# Sucrose synthase 6 (SUS6) in Arabidopsis thaliana

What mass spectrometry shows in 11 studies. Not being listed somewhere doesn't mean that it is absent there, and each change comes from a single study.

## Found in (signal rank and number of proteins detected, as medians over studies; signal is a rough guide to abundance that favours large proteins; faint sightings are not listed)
- root | #1600 of 5700 (6 studies, 1200 to 2100)
- shoot | #2500 of 5300 (2 studies)
- seedling | #3800 of 5800 (1 study)
- whole plant | #5000 of 7400 (2 studies, 3200 to 6700)

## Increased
- 12-day-old Arabidopsis thaliana seedlings; snap33-1 mutant vs wild type: 2.3-fold (n=3)

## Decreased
- leaves of mature rosette of Arabidopsis thaliana; ciaf1-1 mutant vs wild type Col-0: 1.3-fold (n=2)